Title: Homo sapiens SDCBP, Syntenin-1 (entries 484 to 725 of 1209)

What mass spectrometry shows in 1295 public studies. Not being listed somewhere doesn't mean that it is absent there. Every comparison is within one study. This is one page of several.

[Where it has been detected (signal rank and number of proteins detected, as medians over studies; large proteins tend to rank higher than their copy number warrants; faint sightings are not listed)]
- D283 Med cells: rank 3100 of 9600 (1 study)
- A431/CCKBR cells: rank 1900 of 3500 (1 study)
- pancreatic duct-like organoids: rank 2300 of 5200 (2 studies, 1600 to 3000)
- SCC-25 cells: rank 1800 of 3300 (1 study)
- OV81.2 cells: rank 2700 of 7200 (1 study)
- cerebral cortex: rank 2400 of 5500 (4 studies, 2000 to 3500)
- prefrontal cortex: rank 2900 of 8500 (1 study)
- myotubes: rank 1900 of 3700 (2 studies, 1300 to 2500)
- SK-N-BE(2) cells (Homo sapiens with Human alphaherpesvirus 3): rank 2400 of 5600 (1 study)
- RD cells (Homo sapiens with Enterovirus A71): rank 1600 of 2600 (1 study)
- pluripotent stem cell-derived neurons: rank 2000 of 4100 (1 study)
- PSN1 cells: rank 3000 of 8900 (1 study)
- cortical neurons: rank 1500 of 2200 (1 study)
- cultured cancer cells: rank 3000 of 8300 (1 study)
- tonsil: rank 2300 of 5000 (1 study)
- monocyte-derived mature dendritic cells (Homo sapiens with Human alphaherpesvirus 2): rank 2000 of 3900 (1 study)
- AGS cells: rank 2400 of 5300 (3 studies, 2300 to 3200)
- glioma stem cells: rank 3000 of 8500 (2 studies, 2900 to 3100)
- UMRC-2 cells: rank 1600 of 2400 (1 study)
- NCI-H1650 cells: rank 1900 of 3300 (1 study)
- ES-2 cells: rank 2300 of 4800 (1 study)
- olfactory bulb: rank 1700 of 2700 (1 study)
- OCI-AML3 cells: rank 2100 of 4100 (3 studies, 840 to 2500)
- SIG-M5 cells: rank 2500 of 5800 (1 study)
- WI-38 cells: rank 1700 of 2500 (1 study)
- bone marrow stromal stem cells: rank 2000 of 3700 (1 study)
- mitral valve: rank 1800 of 3000 (1 study)
- breast tumor: rank 2100 of 4100 (3 studies, 1400 to 2700)
- mammary epithelial and breast cancer cell lines: rank 2200 of 4300 (1 study)
- neurons: rank 2500 of 5800 (1 study)
- HCT116 cells: rank 2500 of 5700 (27 studies, middle half 2000 to 3400)
- HEK293 Flp-In cells: rank 3100 of 8400 (1 study)
- NCH82 cells: rank 1700 of 2600 (1 study)
- urinary bladder: rank 2300 of 4600 (1 study)
- LP-1 cells: rank 3000 of 8100 (1 study)
- oral squamous cell carcinoma: rank 2300 of 4600 (1 study)
- pancreatic cancer cells: rank 2800 of 7000 (2 studies)
- renal proximal tubular epithelial cells: rank 2900 of 7500 (1 study)
- soleus muscle: rank 2000 of 3600 (1 study)
- skeletal muscle: rank 2200 of 4200 (3 studies, 2000 to 2500)
- renal proximal tubular epithelial cells (Homo sapiens with BK polyomavirus): rank 2900 of 7500 (1 study)
- HFFF-TERT fibroblasts (Homo sapiens with human cytomegalovirus): rank 2600 of 5800 (1 study)
- Hep3B2.1-7 cells: rank 2800 of 6600 (1 study)
- SK-N-BE(2) cells: rank 2800 of 6600 (2 studies, 2500 to 3000)
- SK-N-SH cells: rank 2000 of 3300 (1 study)
- hepatocyte spheroids: rank 1900 of 3200 (3 studies, 1400 to 2300)
- right ventricle myocardium: rank 1800 of 2600 (1 study)
- HepG2 cells: rank 3000 of 7400 (14 studies, middle half 2400 to 3600)
- alveolar type 2 epithelial cells: rank 1800 of 2600 (1 study)
- BLM cells: rank 3000 of 7700 (1 study)
- AML blasts: rank 2600 of 5800 (2 studies, 2300 to 2900)
- cerebellum: rank 2100 of 3500 (4 studies, 910 to 2600)
- mesangial cells: rank 2900 of 6800 (1 study)
- LGG275 astrocytoma cells: rank 2500 of 5300 (1 study)
- medulloblastoma: rank 3100 of 7700 (2 studies, 2600 to 3500)
- cancer cell lines: rank 2900 of 6900 (2 studies, 2700 to 3200)
- pelvis bone marrow: rank 2600 of 5500 (1 study)
- colon mucosa: rank 2000 of 3300 (3 studies, 1800 to 2800)
- colorectal adenoma: rank 2800 of 6300 (2 studies, 1800 to 3700)
- MUTZ-3 cells: rank 2300 of 4200 (1 study)
- exocrine pancreas: rank 2700 of 5800 (2 studies, 2500 to 2800)
- 293T cells (Homo sapiens with Severe acute respiratory syndrome coronavirus 2): rank 3100 of 7600 (1 study)
- SEM cells: rank 3200 of 8100 (1 study)
- temporal lobe: rank 2200 of 3800 (1 study)
- H460 cells: rank 2500 of 4800 (2 studies, 1800 to 3200)
- OKF6/TERT1 cells: rank 2300 of 4100 (1 study)
- VCaP cells: rank 3000 of 7100 (1 study)
- UT-7 cells: rank 2700 of 5900 (1 study)
- MM.1S cells: rank 2900 of 6400 (6 studies, 2000 to 5700)
- trophoblast stem cells: rank 2400 of 4400 (1 study)
- OCI-Ly1 cells: rank 3200 of 7900 (1 study)
- epithelial cells: rank 1900 of 2900 (1 study)
- Flp-In T-REx 293 cells: rank 3300 of 8300 (1 study)
- T cells: rank 2200 of 3900 (4 studies, 1600 to 2700)
- RPE1 cells: rank 2400 of 4600 (3 studies, 1100 to 3100)
- ovarian tumor: rank 3100 of 7300 (3 studies, 1400 to 3200)
- NALM-6 cells: rank 3300 of 8100 (1 study)
- cardiac organoids: rank 2600 of 5100 (2 studies, 2100 to 3100)
- Caco-2 cells: rank 3000 of 6800 (3 studies, 2200 to 4300)
- JHOC-5 cells: rank 3000 of 6900 (2 studies, 2700 to 3300)
- skin: rank 2500 of 4700 (5 studies, 1300 to 3200)
- activated CD4+ T cells: rank 2100 of 3400 (1 study)
- hippocampal graft (Homo sapiens with Mus musculus): rank 3200 of 7600 (1 study)
- glioblastoma primary cells: rank 2100 of 3200 (1 study)
- kidney organoids: rank 2300 of 3800 (2 studies, 2100 to 2500)
- chronic lymphocytic leukemia cells: rank 2200 of 3600 (2 studies, 2000 to 2400)
- SK-N-SH cells (Homo sapiens with Severe acute respiratory syndrome coronavirus 2): rank 2500 of 4600 (1 study)
- KG-1a cells: rank 2900 of 6000 (1 study)
- Calu-3 cells: rank 3200 of 7400 (2 studies, 3000 to 3500)
- myoblasts (Homo sapiens with Zika virus): rank 2100 of 3300 (1 study)
- OCI-AML2 cells: rank 2700 of 5200 (2 studies, 2600 to 2800)
- Kasumi-1 cells: rank 2700 of 5200 (2 studies, 2600 to 2900)
- colorectal cancer organoids: rank 2300 of 3800 (2 studies, 580 to 4000)
- prostate cancer organoids: rank 3200 of 7100 (1 study)
- AC16 cells (Homo sapiens with Severe acute respiratory syndrome coronavirus 2): rank 2500 of 4400 (1 study)
- SCC61 cells: rank 2200 of 3300 (1 study)
- LX-2 cells: rank 3200 of 7300 (2 studies, 2100 to 4400)
- jejunal mucosa: rank 3100 of 6400 (1 study)
- THP-1 macrophages (Homo sapiens with Vaccinia virus): rank 3200 of 7200 (1 study)
- kidney cortex: rank 3000 of 6200 (1 study)
- Calu-3 cells (Homo sapiens with Severe acute respiratory syndrome coronavirus 2): rank 3300 of 7400 (4 studies, 1100 to 4400)
- Huh7 cells (Homo sapiens with Severe acute respiratory syndrome coronavirus 2): rank 3000 of 5900 (2 studies, 2800 to 3100)
- skull: rank 2800 of 5100 (1 study)
- GP2d cells: rank 3000 of 6200 (1 study)
- HEL92.1.7 cells: rank 3000 of 5800 (1 study)
- adrenal gland: rank 3200 of 6900 (2 studies, 2400 to 4000)
- iPSC-derived neural cells: rank 3500 of 8300 (1 study)
- HSB-2 cells: rank 2300 of 3300 (1 study)
- pancreatic cancer cell lines: rank 2300 of 3500 (1 study)
- CD34+ hematopoietic stem/progenitor cells: rank 3300 of 7000 (1 study)
- myoblasts: rank 2300 of 3400 (1 study)
- SK-MEL-147 cells: rank 3500 of 8000 (1 study)
- HCT-15 cells: rank 3000 of 5900 (2 studies, 2400 to 3600)
- medulloblastoma tumor: rank 3600 of 8300 (1 study)
- MOLT-4 cells: rank 2900 of 5600 (2 studies, 2600 to 3200)
- imBMEP-A cells: rank 2400 of 3500 (1 study)
- SET-2 cells: rank 3100 of 5900 (1 study)
- colon goblet cells: rank 3300 of 6800 (1 study)
- HFF cells infected with parasites (Toxoplasma gondii with Homo sapiens): rank 2500 of 4000 (1 study)
- A1847 cells: rank 2700 of 4400 (1 study)
- PC-3 cells: rank 3200 of 6300 (4 studies, 600 to 4500)
- EOL-1 cells: rank 3100 of 5900 (1 study)
- occipital cortex: rank 2500 of 3800 (1 study)
- RS4;11 cells: rank 3100 of 5800 (1 study)
- T-ALL cells: rank 3500 of 7500 (1 study)
- AMO-1 cells: rank 3000 of 5300 (1 study)
- head and neck squamous cell carcinoma tumor: rank 3900 of 9200 (1 study)
- liver spheroids: rank 3200 of 5900 (1 study)
- PEO1 cells: rank 3300 of 6300 (1 study)
- MDA-MB-231-LM2 cells: rank 3100 of 5600 (1 study)
- LNCaP cells: rank 3300 of 6100 (6 studies, 1300 to 5000)
- liver: rank 2900 of 4900 (11 studies, middle half 2600 to 3100)
- NB4 cells: rank 3200 of 6000 (1 study)
- Mono-Mac-6 cells: rank 3300 of 6000 (1 study)
- Huh7 cells (Homo sapiens with MERS coronavirus): rank 3500 of 6900 (1 study)
- UM-UC-3 cells: rank 3000 of 5200 (1 study)
- SKM-1 cells: rank 3300 of 6000 (1 study)
- LS1034 cells: rank 3800 of 7900 (1 study)
- Merkel cell carcinoma xenograft tumor (Homo sapiens with Mus musculus): rank 4400 of 11000 (1 study)
- CD4+ CAR-T cells: rank 3100 of 5100 (1 study)
- HSMM-C3 cells: rank 2700 of 4100 (1 study)
- OVCAR-3 cells: rank 4000 of 8700 (2 studies, 3700 to 4200)
- Caco-2 cells (Homo sapiens with Severe acute respiratory syndrome coronavirus 2): rank 3100 of 5200 (3 studies, 2400 to 3500)
- lymphoma cell lines: rank 4100 of 9100 (1 study)
- NBL-S cells: rank 2700 of 3900 (1 study)
- fibroblasts (Homo sapiens with human cytomegalovirus): rank 3500 of 6600 (1 study)
- MCF-7 cells: rank 3500 of 6500 (16 studies, middle half 2600 to 4400)
- HaCaT cells: rank 4200 of 9000 (2 studies, 3400 to 5000)
- thyroid gland: rank 2800 of 4100 (2 studies, 2800 to 2900)
- JeKo-1 cells: rank 3300 of 5500 (1 study)
- pancreatic stroma: rank 3200 of 5300 (1 study)
- jejunal enterocytes: rank 3500 of 6200 (1 study)
- HFFF2 cells: rank 3600 of 6700 (1 study)
- 22Rv1 cells: rank 3200 of 5200 (1 study)
- dermal microvascular endothelial cells: rank 3700 of 6700 (2 studies, 3400 to 4000)
- Ishikawa cells: rank 3300 of 5400 (2 studies, 1900 to 4700)
- cancer-associated fibroblasts: rank 3600 of 6400 (1 study)
- peripheral blood mononuclear cells: rank 3500 of 6100 (4 studies, 1700 to 3600)
- HFFF-TERT fibroblasts (Homo sapiens with Human betaherpesvirus 5): rank 3800 of 7000 (2 studies, 2900 to 4700)
- TEX cells: rank 3800 of 6800 (1 study)
- prostate cancer cells: rank 3900 of 7100 (3 studies, 1100 to 4000)
- hepatocytes: rank 3300 of 5200 (2 studies, 3300 to 3400)
- ERα-CALUX cells: rank 3200 of 4700 (1 study)
- NCI-H292 cells: rank 3700 of 6000 (1 study)
- pancreatic islets: rank 3500 of 5200 (2 studies, 2400 to 4500)
- HEK293T cells (Homo sapiens with Severe acute respiratory syndrome coronavirus 2): rank 3500 of 5200 (1 study)
- HL-60 cells: rank 3600 of 5700 (3 studies, 2400 to 3800)
- ARPE-19 cells: rank 3900 of 6600 (2 studies, 3400 to 4500)
- MM6 cells: rank 3700 of 5900 (1 study)
- fibroblasts (Homo sapiens with Human betaherpesvirus 5): rank 4000 of 6900 (1 study)
- pancreatic neuroendocrine neoplasm: rank 4100 of 7000 (1 study)
- BE(2)-C cells: rank 4200 of 7400 (1 study)
- iPSC-derived neuronal cells: rank 4300 of 7600 (1 study)
- embryoid bodies: rank 4200 of 7200 (1 study)
- ME-1 cells: rank 3800 of 5800 (1 study)
- BT-20 cells: rank 4000 of 6000 (2 studies, 2400 to 5500)
- NCI-H1568 cells: rank 4300 of 7200 (1 study)
- exocrine pancreas parenchyma: rank 4000 of 5900 (1 study)
- MDA-MB-468 cells: rank 4300 of 6700 (3 studies, 2700 to 6200)
- GSC456 glioblastoma stem cells: rank 4400 of 7000 (1 study)
- urothelial cells: rank 4600 of 7500 (1 study)
- N/TERT-1 keratinocytes: rank 4400 of 6900 (1 study)
- urothelial cells (Homo sapiens with BK polyomavirus): rank 4600 of 7500 (1 study)
- transplanted colon organoids: rank 4400 of 6700 (1 study)
- tumor: rank 4300 of 6200 (1 study)
- pancreas: rank 4300 of 6400 (2 studies)
- Ramos cells: rank 4400 of 6600 (1 study)
- hESC-derived organoids: rank 4600 of 7200 (1 study)
- kidney tubulointerstitium: rank 4600 of 6800 (1 study)
- iPSC-derived dopaminergic neurons: rank 5300 of 8800 (1 study)
- RC-K8 cells: rank 5100 of 7800 (1 study)
- A2780 cells: rank 5100 of 7300 (1 study)
- leukemic stem/progenitor cells: rank 5300 of 7800 (1 study)
- LS180 cells: rank 6400 of 11000 (1 study)
- mobilized peripheral blood CD34+ cells: rank 5700 of 8300 (1 study)

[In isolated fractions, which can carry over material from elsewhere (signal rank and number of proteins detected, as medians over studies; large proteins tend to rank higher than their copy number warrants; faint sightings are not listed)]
- OMM2.5 cells, extracellular vesicles: rank 2 of 1600 (1 study)
- endothelial cells, extracellular vesicles: rank 2 of 1100 (1 study)
- IGR37 cells, insoluble secretome fraction: rank 2 of 420 (1 study)
- HIPEC cells, extracellular vesicles (Homo sapiens with Human betaherpesvirus 5): rank 6 of 2300 (1 study)
- HIPEC cells, extracellular vesicles: rank 6 of 2200 (1 study)
- COLO 205 cells, extracellular vesicles: rank 7 of 2100 (1 study)
- ARPE-19 cells, extracellular vesicles: rank 7 of 1700 (1 study)
- LAPC-4 cells, extracellular vesicles: rank 19 of 5600 (1 study)
- AGS cells, extracellular vesicles: rank 11 of 1400 (1 study)
- LoVo cells, extracellular vesicles: rank 14 of 2000 (1 study)
- A3.01 cells, extracellular vesicles: rank 9 of 770 (1 study)
- AGS cells, extracellular vesicles (Homo sapiens with Helicobacter pylori): rank 16 of 1600 (1 study)
- C91/PL cells, virions (Homo sapiens with Human T-lymphotropic virus 1): rank 20 of 2100 (1 study)
- Caco-2 cells, extracellular vesicles: rank 18 of 1700 (1 study)
- AC16 cells, extracellular vesicles: rank 21 of 2000 (1 study)
- HEK293T cells, extracellular vesicles: rank 24 of 2300 (4 studies, 4 to 53)
- amniotic fluid, extracellular vesicles: rank 31 of 3400 (3 studies, 24 to 56)
- MT-2 cells, extracellular vesicles (Homo sapiens with human T-lymphotropic virus 1): rank 13 of 570 (1 study)
- BxPC-3 cells, extracellular vesicles: rank 34 of 3600 (2 studies, 17 to 50)
- A549 cells, late endosomes (Homo sapiens with Influenza A virus): rank 48 of 7200 (1 study)
- MIHA cells, extracellular vesicles: rank 24 of 1800 (1 study)
- LNCaP cells, extracellular vesicles: rank 36 of 3800 (1 study)
- SK-MEL-147 cells, extracellular vesicles: rank 15 of 500 (1 study)
- YTS-1 cells, extracellular vesicles: rank 16 of 410 (1 study)
- MCF10A cells, extracellular vesicles: rank 23 of 820 (4 studies, 3 to 48)
- MOLM-14 cells, extracellular vesicles: rank 44 of 2800 (1 study)
- HEK293T cells, culture medium: rank 34 of 1600 (1 study)
- HT-29 cells, extracellular vesicles: rank 43 of 2300 (1 study)
- brain microvascular endothelial cells, extracellular vesicles (Homo sapiens with Escherichia coli): rank 32 of 1200 (1 study)
- urine, extracellular vesicles: rank 30 of 1000 (12 studies, middle half 21 to 85)
- cardiac progenitor cells, extracellular vesicles: rank 31 of 960 (2 studies, 27 to 35)
- HCT116 cells, extracellular vesicles: rank 36 of 1200 (2 studies, 22 to 49)
- SK-OV-3 cells, extracellular vesicles: rank 39 of 1200 (1 study)
- myoblasts, membranes: rank 66 of 3000 (1 study)
- iPSC-derived astrocytes, extracellular vesicles: rank 73 of 3600 (1 study)
- PANC-1 cells, extracellular vesicles: rank 62 of 2500 (1 study)
- RL95-2 cells, extracellular vesicles: rank 47 of 1400 (1 study)
- MDA-MB-231 cells, extracellular vesicles: rank 44 of 1200 (9 studies, middle half 19 to 56)
- culture medium, virions (Mason-Pfizer monkey virus with Homo sapiens): rank 16 of 140 (1 study)
- 786-O cells, extracellular vesicles: rank 36 of 690 (1 study)
- BxPC-3 cells, extracellular vesicles (Homo sapiens with Rattus norvegicus): rank 44 of 960 (1 study)
- iPSC-derived astrocytes, extracellular vesicles (Homo sapiens with JC polyomavirus): rank 86 of 3600 (1 study)
- ASC52telo cells, extracellular vesicles: rank 88 of 3700 (1 study)
- COLO 205 cells, culture medium: rank 69 of 2200 (1 study)
- colorectal cancer organoids, culture medium: rank 89 of 3700 (1 study)
- MRC-5 cells, membranes: rank 79 of 2800 (1 study)
- Jurkat cells, SMA-resistant membranes: rank 64 of 1500 (1 study)